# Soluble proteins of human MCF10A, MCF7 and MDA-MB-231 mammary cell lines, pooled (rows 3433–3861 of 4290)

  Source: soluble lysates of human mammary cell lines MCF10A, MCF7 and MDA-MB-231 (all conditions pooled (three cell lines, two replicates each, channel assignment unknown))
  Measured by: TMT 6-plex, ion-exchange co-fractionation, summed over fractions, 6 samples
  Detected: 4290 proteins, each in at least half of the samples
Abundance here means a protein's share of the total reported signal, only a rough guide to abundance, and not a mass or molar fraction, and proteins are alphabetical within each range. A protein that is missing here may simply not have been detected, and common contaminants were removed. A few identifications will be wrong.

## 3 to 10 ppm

| symbol | name |
| --- | --- |
| AAMDC | Mth938 domain-containing protein |
| ABI2 | Abl interactor 2 |
| ABITRAM | Protein Abitram |
| ACAD10 | Acyl-CoA dehydrogenase family member 10 |
| ACBD6 | Acyl-CoA-binding domain-containing protein 6 |
| ACTR5 | Actin-related protein 5 |
| AFG2A | ATPase family gene 2 protein homolog A |
| AGGF1 | Angiogenic factor with G patch and FHA domains 1 |
| AK6 | Adenylate kinase isoenzyme 6 |
| ALCAM | CD166 antigen |
| AMMECR1 | Nuclear protein AMMECR1 |
| ANKRD52 | Serine/threonine-protein phosphatase 6 regulatory ankyrin repeat subunit C |
| ANKZF1 | tRNA endonuclease ANKZF1 |
| AP3M2 | AP-3 complex subunit mu-2 |
| AP3S1 | AP-3 complex subunit sigma-1 |
| AP4B1 | AP-4 complex subunit beta-1 |
| ARFIP2 | Arfaptin-2 |
| ARHGAP29 | Rho GTPase-activating protein 29 |
| ARHGEF12 | Rho guanine nucleotide exchange factor 12 |
| ARIH2 | E3 ubiquitin-protein ligase ARIH2 |
| ARL14EP | ARL14 effector protein |
| ARL2BP | ADP-ribosylation factor-like protein 2-binding protein |
| ASDURF | ASNSD1 upstream open reading frame protein |
| ASPH | Aspartyl/asparaginyl beta-hydroxylase |
| ASRGL1 | Isoaspartyl peptidase/L-asparaginase |
| ATP1A1 | Sodium/potassium-transporting ATPase subunit alpha-1 |
| B2M | Beta-2-microglobulin |
| BABAM1 | BRISC and BRCA1-A complex member 1 |
| BAG2 | BAG family molecular chaperone regulator 2 |
| BCAM | Basal cell adhesion molecule |
| BCL2L13 | Bcl-2-like protein 13 |
| BCL9L | B-cell CLL/lymphoma 9-like protein |
| BCR | Breakpoint cluster region protein |
| BNIP2 | BCL2/adenovirus E1B 19 kDa protein-interacting protein 2 |
| BOLA3 | BolA-like protein 3 |
| BRIP1 | Fanconi anemia group J protein |
| BUB1B | Mitotic checkpoint serine/threonine-protein kinase BUB1 beta |
| C17orf75 | Protein Njmu-R1 |
| C1orf52 | UPF0690 protein C1orf52 |
| C2orf69 | Mitochondrial protein C2orf69 |
| C8orf33 | UPF0488 protein C8orf33 |
| CACTIN | Splicing factor Cactin |
| CASP1 | Caspase-1 |
| CBR4 | 3-oxoacyl-[acyl-carrier-protein] reductase |
| CCDC22 | Coiled-coil domain-containing protein 22 |
| CCNL1 | Cyclin-L1 |
| CCS | Copper chaperone for superoxide dismutase |
| CDC20 | Cell division cycle protein 20 homolog |
| CDH11 | Cadherin-11 |
| CERCAM | Inactive glycosyltransferase 25 family member 3 |
| CFAP418 | Cilia- and flagella-associated protein 418 |
| CFB | Complement factor B |
| CHID1 | Chitinase domain-containing protein 1 |
| CKAP2 | Cytoskeleton-associated protein 2 |
| CLNS1A | Methylosome subunit pICln |
| COL4A2 | Collagen alpha-2(IV) chain |
| COMMD1 | COMM domain-containing protein 1 |
| COX17 | Cytochrome c oxidase copper chaperone |
| CPNE8 | Copine-8 |
| CRELD2 | Protein disulfide isomerase CRELD2 |
| CRTC1 | CREB-regulated transcription coactivator 1 |
| CTDSPL2 | CTD small phosphatase-like protein 2 |
| CTNNA3 | Catenin alpha-3 |
| CUTC | Copper homeostasis protein cutC homolog |
| DAP3 | Small ribosomal subunit protein mS29 |
| DCAF6 | DDB1- and CUL4-associated factor 6 |
| DENND2D | DENN domain-containing protein 2D |
| DENND4C | DENN domain-containing protein 4C |
| DHX37 | Probable ATP-dependent RNA helicase DHX37 |
| DHX57 | Putative ATP-dependent RNA helicase DHX57 |
| DHX8 | ATP-dependent RNA helicase DHX8 |
| DKK1 | Dickkopf-related protein 1 |
| DNAAF10 | Dynein axonemal assembly factor 10 |
| DNAAF5 | Dynein axonemal assembly factor 5 |
| DNAJA4 | DnaJ homolog subfamily A member 4 |
| DNER | Delta and Notch-like epidermal growth factor-related receptor |
| DNPH1 | 5-hydroxymethyl-dUMP N-hydrolase |
| DTD2 | D-aminoacyl-tRNA deacylase 2 |
| DTX3L | E3 ubiquitin-protein ligase DTX3L |
| DVL3 | Segment polarity protein dishevelled homolog DVL-3 |
| DYNLT2B | Dynein light chain Tctex-type protein 2B |
| EAF1 | ELL-associated factor 1 |
| ECD | Protein ecdysoneless homolog |
| EEIG2 | EEIG family member 2 |
| EHBP1 | EH domain-binding protein 1 |
| EIF4E2 | Eukaryotic translation initiation factor 4E type 2 |
| ELF1 | ETS-related transcription factor Elf-1 |
| ELL | RNA polymerase II elongation factor ELL |
| EML1 | Echinoderm microtubule-associated protein-like 1 |
| ENO3 | Beta-enolase |
| EPHA4 | Ephrin type-A receptor 4 |
| EPHA7 | Ephrin type-A receptor 7 |
| ERBIN | Erbin |
| ERCC6L | DNA excision repair protein ERCC-6-like |
| ESYT2 | Extended synaptotagmin-2 |
| EVI5L | EVI5-like protein |
| EXOC6 | Exocyst complex component 6 |
| FAM133B/FAM133A | Protein FAM133B |
| FAM32A | Protein FAM32A |
| FBXO2 | F-box only protein 2 |
| FGD4 | FYVE, RhoGEF and PH domain-containing protein 4 |
| FGFBP1 | Fibroblast growth factor-binding protein 1 |
| FNTB | Protein farnesyltransferase subunit beta |
| FPGT | Fucose-1-phosphate guanylyltransferase |
| FRYL | Protein furry homolog-like |
| FTSJ3 | pre-rRNA 2'-O-ribose RNA methyltransferase FTSJ3 |
| GADD45GIP1 | Large ribosomal subunit protein mL64 |
| GCN1 | Stalled ribosome sensor GCN1 |
| GLUD2 | Glutamate dehydrogenase 2, mitochondrial |
| GOLGA1 | Golgin subfamily A member 1 |
| GPATCH8 | G patch domain-containing protein 8 |
| GRWD1 | Glutamate-rich WD repeat-containing protein 1 |
| GSPT2 | Eukaryotic peptide chain release factor GTP-binding subunit ERF3B |
| GTF3C2 | General transcription factor 3C polypeptide 2 |
| GTPBP1 | GTP-binding protein 1 |
| GYS1 | Glycogen [starch] synthase, muscle |
| H1-0 | Histone H1.0 |
| H1-1 | Histone H1.1 |
| HECTD4 | Probable E3 ubiquitin-protein ligase HECTD4 |
| HELLS | Lymphoid-specific helicase |
| HMMR | Hyaluronan mediated motility receptor |
| HOMER1 | Homer protein homolog 1 |
| HOMER2 | Homer protein homolog 2 |
| IK | Protein Red |
| INTS15 | Integrator complex subunit 15 |
| ISG20 | Interferon-stimulated gene 20 kDa protein |
| ISYNA1 | Inositol-3-phosphate synthase 1 |
| JUNB | Transcription factor JunB |
| KANK1 | KN motif and ankyrin repeat domain-containing protein 1 |
| KAT8 | Histone acetyltransferase KAT8 |
| KBTBD2 | Kelch repeat and BTB domain-containing protein 2 |
| KCTD5 | BTB/POZ domain-containing protein KCTD5 |
| KIAA1191 | Putative monooxygenase p33MONOX |
| KIAA1671 | Uncharacterized protein KIAA1671 |
| KIF14 | Kinesin-like protein KIF14 |
| KLC4 | Kinesin light chain 4 |
| L3HYPDH | Trans-3-hydroxy-L-proline dehydratase |
| LAMC2 | Laminin subunit gamma-2 |
| LCN2 | Neutrophil gelatinase-associated lipocalin |
| LDLRAP1 | Low density lipoprotein receptor adapter protein 1 |
| LIAS | Lipoyl synthase, mitochondrial |
| LSM7 | U6 snRNA-associated Sm-like protein LSm7 |
| LSM8 | U6 snRNA-associated Sm-like protein LSm8 |
| LZIC | Protein LZIC |
| MAGED1 | Melanoma-associated antigen D1 |
| MANBA | Beta-mannosidase |
| MAP4K4 | Mitogen-activated protein kinase kinase kinase kinase 4 |
| MAPK12 | Mitogen-activated protein kinase 12 |
| ME3 | NADP-dependent malic enzyme, mitochondrial |
| MGMT | Methylated-DNA--protein-cysteine methyltransferase |
| MICAL1 | [F-actin]-monooxygenase MICAL1 |
| MIF4GD | MIF4G domain-containing protein |
| MLYCD | Malonyl-CoA decarboxylase, mitochondrial |
| MPHOSPH6 | M-phase phosphoprotein 6 |
| MPHOSPH8 | M-phase phosphoprotein 8 |
| MRI1 | Methylthioribose-1-phosphate isomerase |
| MRPL3 | Large ribosomal subunit protein uL3m |
| MRPL39 | Large ribosomal subunit protein mL39 |
| MRPL45 | Large ribosomal subunit protein mL45 |
| MRPS35 | Small ribosomal subunit protein mS35 |
| MTUS1 | Microtubule-associated tumor suppressor 1 |
| MYO9B | Unconventional myosin-IXb |
| N4BP1 | NEDD4-binding protein 1 |
| NAF1 | H/ACA ribonucleoprotein complex non-core subunit NAF1 |
| NAPG | Gamma-soluble NSF attachment protein |
| NBEA | Neurobeachin |
| NBEAL2 | Neurobeachin-like protein 2 |
| NCBP2 | Nuclear cap-binding protein subunit 2 |
| NCK2 | Cytoplasmic protein NCK2 |
| NCOR2 | Nuclear receptor corepressor 2 |
| NDOR1 | NADPH-dependent diflavin oxidoreductase 1 |
| NDUFAB1 | Acyl carrier protein, mitochondrial |
| NEDD4L | E3 ubiquitin-protein ligase NEDD4-like |
| NF1 | Neurofibromin |
| NFATC3 | Nuclear factor of activated T-cells, cytoplasmic 3 |
| NFKBIA | NF-kappa-B inhibitor alpha |
| NISCH | Nischarin |
| NNT | NAD(P) transhydrogenase, mitochondrial |
| NOPCHAP1 | NOP protein chaperone 1 |
| NRDE2 | Nuclear exosome regulator NRDE2 |
| NUDT18 | 8-oxo-dGDP phosphatase NUDT18 |
| NUDT4/NUDT4B | Diphosphoinositol polyphosphate phosphohydrolase 2 |
| OPA1 | Dynamin-like GTPase OPA1, mitochondrial |
| ORC2 | Origin recognition complex subunit 2 |
| OSBPL10 | Oxysterol-binding protein-related protein 10 |
| OSBPL11 | Oxysterol-binding protein-related protein 11 |
| OSGEPL1 | tRNA N6-adenosine threonylcarbamoyltransferase, mitochondrial |
| OTUD4 | OTU domain-containing protein 4 |
| OXNAD1 | Oxidoreductase NAD-binding domain-containing protein 1 |
| P3H2 | Prolyl 3-hydroxylase 2 |
| PAFAH1B2 | Platelet-activating factor acetylhydrolase IB subunit alpha2 |
| PALS2 | Protein PALS2 |
| PANK1 | Pantothenate kinase 1 |
| PANK2 | Pantothenate kinase 2, mitochondrial |
| PARG | Poly(ADP-ribose) glycohydrolase |
| PBLD | Phenazine biosynthesis-like domain-containing protein |
| PCIF1 | mRNA (2'-O-methyladenosine-N(6)-)-methyltransferase |
| PDLIM4 | PDZ and LIM domain protein 4 |
| PELP1 | Proline-, glutamic acid- and leucine-rich protein 1 |
| PEX7 | Peroxisomal targeting signal 2 receptor |
| PFDN6 | Prefoldin subunit 6 |
| PGGT1B | Geranylgeranyl transferase type-1 subunit beta |
| PHKG2/PHKG1 | Phosphorylase b kinase gamma catalytic chain, liver/testis isoform |
| PIBF1 | Progesterone-induced-blocking factor 1 |
| PIF1 | ATP-dependent DNA helicase PIF1 |
| PM20D2 | Xaa-Arg dipeptidase |
| PML | Protein PML |
| POGZ | Pogo transposable element with ZNF domain |
| POLG2 | DNA polymerase subunit gamma-2 |
| POLR2C | DNA-directed RNA polymerase II subunit RPB3 |
| POLR3G | DNA-directed RNA polymerase III subunit RPC7 |
| PPFIBP1 | Liprin-beta-1 |
| PPP1R11 | E3 ubiquitin-protein ligase PPP1R11 |
| PPP1R13L | RelA-associated inhibitor |
| PPP1R18 | Phostensin |
| PPP2R1B | Serine/threonine-protein phosphatase 2A 65 kDa regulatory subunit A beta isoform |
| PPP2R2D | Serine/threonine-protein phosphatase 2A 55 kDa regulatory subunit B delta isoform |
| PPP2R5B | Serine/threonine-protein phosphatase 2A 56 kDa regulatory subunit beta isoform |
| PRKACB | cAMP-dependent protein kinase catalytic subunit beta |
| PRKCZ | Protein kinase C zeta type |
| PRMT9 | Protein arginine N-methyltransferase 9 |
| PRPF18 | Pre-mRNA-splicing factor 18 |
| PRPF38B | Pre-mRNA-splicing factor 38B |
| PRXL2B | Prostamide/prostaglandin F synthase |
| PSMB9 | Proteasome subunit beta type-9 |
| PTPRS | Receptor-type tyrosine-protein phosphatase S |
| PTRHD1 | Putative peptidyl-tRNA hydrolase PTRHD1 |
| PYCR3 | Pyrroline-5-carboxylate reductase 3 |
| Q6ZSR9 | Uncharacterized protein FLJ45252 |
| RAB4B | Ras-related protein Rab-4B |
| RAB5A | Ras-related protein Rab-5A |
| RAI14 | Ankycorbin |
| RANBP6 | Ran-binding protein 6 |
| RARS2 | Probable arginine--tRNA ligase, mitochondrial |
| RASAL1 | RasGAP-activating-like protein 1 |
| RAVER2 | Ribonucleoprotein PTB-binding 2 |
| RBCK1 | RanBP-type and C3HC4-type zinc finger-containing protein 1 |
| RBM28 | RNA-binding protein 28 |
| RBM45 | RNA-binding protein 45 |
| RBSN | Rabenosyn-5 |
| RCCD1 | RCC1 domain-containing protein 1 |
| RCHY1 | RING finger and CHY zinc finger domain-containing protein 1 |
| RCSD1 | CapZ-interacting protein |
| RFC2 | Replication factor C subunit 2 |
| RFX5 | DNA-binding protein RFX5 |
| RIPK2 | Receptor-interacting serine/threonine-protein kinase 2 |
| RND3 | Rho-related GTP-binding protein RhoE |
| RNPS1 | RNA-binding protein with serine-rich domain 1 |
| RPL7A | Large ribosomal subunit protein eL8 |
| RPLP1 | Large ribosomal subunit protein P1 |
| RPP30 | Ribonuclease P protein subunit p30 |
| RPRD2 | Regulation of nuclear pre-mRNA domain-containing protein 2 |
| RPTOR | Regulatory-associated protein of mTOR |
| RREB1 | Ras-responsive element-binding protein 1 |
| RSRC2 | Arginine/serine-rich coiled-coil protein 2 |
| RTN3 | Reticulon-3 |
| SAP18 | Histone deacetylase complex subunit SAP18 |
| SAP30 | Histone deacetylase complex subunit SAP30 |
| SDE2 | Splicing regulator SDE2 |
| SDF2L1 | Stromal cell-derived factor 2-like protein 1 |
| SEMA4C | Semaphorin-4C |
| SEMG2/SEMG1 | Semenogelin-2 |
| SENP6 | Sentrin-specific protease 6 |
| SERPINE1 | Plasminogen activator inhibitor 1 |
| SETD6 | N-lysine methyltransferase SETD6 |
| SF3B5 | Splicing factor 3B subunit 5 |
| SFSWAP | Splicing factor, suppressor of white-apricot homolog |
| SIRT2 | NAD-dependent protein deacetylase sirtuin-2 |
| SKIC3 | Superkiller complex protein 3 |
| SLC7A6OS | Probable RNA polymerase II nuclear localization protein SLC7A6OS |
| SLFN5 | Schlafen family member 5 |
| SMG9 | Nonsense-mediated mRNA decay factor SMG9 |
| SNUPN | Snurportin-1 |
| SPECC1L | Cytospin-A |
| SRBD1 | S1 RNA-binding domain-containing protein 1 |
| SRCIN1 | SRC kinase signaling inhibitor 1 |
| SRGAP2/SRGAP2B/SRGAP2C | SLIT-ROBO Rho GTPase-activating protein 2 |
| STAT6 | Signal transducer and activator of transcription 6 |
| STK25 | Serine/threonine-protein kinase 25 |
| STN1 | CST complex subunit STN1 |
| STX17 | Syntaxin-17 |
| SUPT4H1 | Transcription elongation factor SPT4 |
| SYF2 | Pre-mRNA-splicing factor SYF2 |
| SYT1 | Synaptotagmin-1 |
| TAOK2 | Serine/threonine-protein kinase TAO2 |
| TBC1D10A | TBC1 domain family member 10A |
| TBK1 | Serine/threonine-protein kinase TBK1 |
| TCF20 | Transcription factor 20 |
| TFAP2A | Transcription factor AP-2-alpha |
| TGFBRAP1 | Transforming growth factor-beta receptor-associated protein 1 |
| THEM4 | Acyl-coenzyme A thioesterase THEM4 |
| THOC7 | THO complex subunit 7 |
| TMED8 | Protein TMED8 |
| TMEM263 | Transmembrane protein 263 |
| TNFAIP2 | Tumor necrosis factor alpha-induced protein 2 |
| TNS4 | Tensin-4 |
| TOP2A | DNA topoisomerase 2-alpha |
| TOPBP1 | DNA topoisomerase 2-binding protein 1 |
| TPK1 | Thiamine pyrophosphokinase 1 |
| TRADD | Tumor necrosis factor receptor type 1-associated DEATH domain protein |
| TRIM3 | Tripartite motif-containing protein 3 |
| TRIM56 | E3 ubiquitin-protein ligase TRIM56 |
| TTC1 | Tetratricopeptide repeat protein 1 |
| TTC38 | Tetratricopeptide repeat protein 38 |
| TTF2 | Transcription termination factor 2 |
| TTL | Tubulin--tyrosine ligase |
| TUBGCP2 | Gamma-tubulin complex component 2 |
| TUBGCP3 | Gamma-tubulin complex component 3 |
| TXNRD3 | Thioredoxin reductase 3 |
| UBE2F | NEDD8-conjugating enzyme UBE2F |
| UBE2R2 | Ubiquitin-conjugating enzyme E2 R2 |
| UBP1 | Upstream-binding protein 1 |
| UBR2 | E3 ubiquitin-protein ligase UBR2 |
| UFM1 | Ubiquitin-fold modifier 1 |
| USP10 | Ubiquitin carboxyl-terminal hydrolase 10 |
| VEZF1 | Vascular endothelial zinc finger 1 |
| VPS11 | Vacuolar protein sorting-associated protein 11 homolog |
| VPS33A | Vacuolar protein sorting-associated protein 33A |
| WASF1 | Actin-binding protein WASF1 |
| WASHC3 | WASH complex subunit 3 |
| WDR20 | WD repeat-containing protein 20 |
| WDR47 | WD repeat-containing protein 47 |
| WDR89 | WD repeat-containing protein 89 |
| WIPI1 | WD repeat domain phosphoinositide-interacting protein 1 |
| WRAP53 | Telomerase Cajal body protein 1 |
| XPA | DNA repair protein complementing XP-A cells |
| YLPM1 | YLP motif-containing protein 1 |
| ZBTB7A | Zinc finger and BTB domain-containing protein 7A |
| ZC3H13 | Zinc finger CCCH domain-containing protein 13 |
| ZC3H7A | Zinc finger CCCH domain-containing protein 7A |
| ZC3H7B | Zinc finger CCCH domain-containing protein 7B |
| ZFAND2B | AN1-type zinc finger protein 2B |
| ZFP91 | E3 ubiquitin-protein ligase ZFP91 |
| ZHX1 | Zinc fingers and homeoboxes protein 1 |
| ZKSCAN1 | Zinc finger protein with KRAB and SCAN domains 1 |
| ZMIZ1 | Zinc finger MIZ domain-containing protein 1 |
| ZMYND8 | MYND-type zinc finger-containing chromatin reader ZMYND8 |
| ZNF598 | E3 ubiquitin-protein ligase ZNF598 |
| ZNF609 | Zinc finger protein 609 |
| ZNF787 | Zinc finger protein 787 |
| ZNHIT1 | Zinc finger HIT domain-containing protein 1 |
| ZSWIM8 | Zinc finger SWIM domain-containing protein 8 |
| ZWILCH | Protein zwilch homolog |

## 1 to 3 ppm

| gene | description |
| --- | --- |
| ACTMAP | Actin maturation protease |
| ACTR3B | Actin-related protein 3B |
| AFF1 | AF4/FMR2 family member 1 |
| ALKBH8 | tRNA (carboxymethyluridine(34)-5-O)-methyltransferase ALKBH8 |
| ARFGEF3 | Brefeldin A-inhibited guanine nucleotide-exchange protein 3 |
| ARHGEF5 | Rho guanine nucleotide exchange factor 5 |
| ARMC8 | Armadillo repeat-containing protein 8 |
| ASNSD1 | Asparagine synthetase domain-containing protein 1 |
| CASP2 | Caspase-2 |
| CCDC88A | Girdin |
| CDK13 | Cyclin-dependent kinase 13 |
| CMTR2 | Cap-specific mRNA (nucleoside-2'-O-)-methyltransferase 2 |
| COL12A1 | Collagen alpha-1(XII) chain |
| CSAD | Cysteine sulfinic acid decarboxylase |
| CUL7 | Cullin-7 |
| DDX20 | Probable ATP-dependent RNA helicase DDX20 |
| DNAJC10 | DnaJ homolog subfamily C member 10 |
| DUS3L | tRNA-dihydrouridine(47) synthase [NAD(P)(+)]-like |
| DYRK1A | Dual specificity tyrosine-phosphorylation-regulated kinase 1A |
| EML3 | Echinoderm microtubule-associated protein-like 3 |
| EP300 | Histone acetyltransferase p300 |
| EPG5 | Ectopic P granules protein 5 homolog |
| FBXW11 | F-box/WD repeat-containing protein 11 |
| GAA | Lysosomal alpha-glucosidase |
| GALNT7 | N-acetylgalactosaminyltransferase 7 |
| GALT | Galactose-1-phosphate uridylyltransferase |
| GINS4 | DNA replication complex GINS protein SLD5 |
| GPRASP2 | G-protein coupled receptor-associated sorting protein 2 |
| HMGXB4 | HMG domain-containing protein 4 |
| HPSE | Heparanase |
| HSPA12A | Heat shock 70 kDa protein 12A |
| JMJD1C | Probable JmjC domain-containing histone demethylation protein 2C |
| KIF20B | Kinesin-like protein KIF20B |
| KIF5C | Kinesin heavy chain isoform 5C |
| LIN54 | Protein lin-54 homolog |
| LRRC57 | Leucine-rich repeat-containing protein 57 |
| LSG1 | Large subunit GTPase 1 homolog |
| MARK3 | MAP/microtubule affinity-regulating kinase 3 |
| MBD1 | Methyl-CpG-binding domain protein 1 |
| MGLL | Monoglyceride lipase |
| MICALL2 | MICAL-like protein 2 |
| MLF2 | Myeloid leukemia factor 2 |
| MNX1/FBLL1 | Motor neuron and pancreas homeobox protein 1 |
| MPG | DNA-3-methyladenine glycosylase |
| MRPL32 | Large ribosomal subunit protein bL32m |
| NCAN | Neurocan core protein |
| NEBL | Nebulette |
| NFKBIB | NF-kappa-B inhibitor beta |
| NHP2 | H/ACA ribonucleoprotein complex subunit 2 |
| NKAP | NF-kappa-B-activating protein |
| NME3 | Nucleoside diphosphate kinase 3 |
| NPM3 | Nucleoplasmin-3 |
| NRGN | Neurogranin |
| NSD3 | Histone-lysine N-methyltransferase NSD3 |
| PHF10 | PHD finger protein 10 |
| PHKB | Phosphorylase b kinase regulatory subunit beta |
| POLR1D | Protein POLR1D, isoform 2 |
| POLR2D | DNA-directed RNA polymerase II subunit RPB4 |
| PPP1R12C | Protein phosphatase 1 regulatory subunit 12C |
| PPP6R1 | Serine/threonine-protein phosphatase 6 regulatory subunit 1 |
| PSMC3IP | Homologous-pairing protein 2 homolog |
| RALGAPB | Ral GTPase-activating protein subunit beta |
| RASAL2 | Ras GTPase-activating protein nGAP |
| RC3H2 | Roquin-2 |
| RIOK2 | Serine/threonine-protein kinase RIO2 |
| RMC1 | Regulator of MON1-CCZ1 complex |
| RNASET2 | Ribonuclease T2 |
| RTKN | Rhotekin |
| SAP130 | Histone deacetylase complex subunit SAP130 |
| SAR1A | Small COPII coat GTPase SAR1A |
| SH3BP1 | SH3 domain-binding protein 1 |
| SLX9 | Ribosome biogenesis protein SLX9 homolog |
| SRCAP | Helicase SRCAP |
| SRP68 | Signal recognition particle subunit SRP68 |
| STX18 | Syntaxin-18 |
| TBC1D2B | TBC1 domain family member 2B |
| TEX9 | Testis-expressed protein 9 |
| TRMT12 | tRNA wybutosine-synthesizing protein 2 homolog |
| TXNDC16 | Thioredoxin domain-containing protein 16 |
| UBE2Q2 | Ubiquitin-conjugating enzyme E2 Q2 |
| UBE2W | Ubiquitin-conjugating enzyme E2 W |
| UBQLN1 | Ubiquilin-1 |
| WDR37 | WD repeat-containing protein 37 |
| WIPF1 | WAS/WASL-interacting protein family member 1 |
| XDH | Xanthine dehydrogenase/oxidase |
| ZNF740 | Zinc finger protein 740 |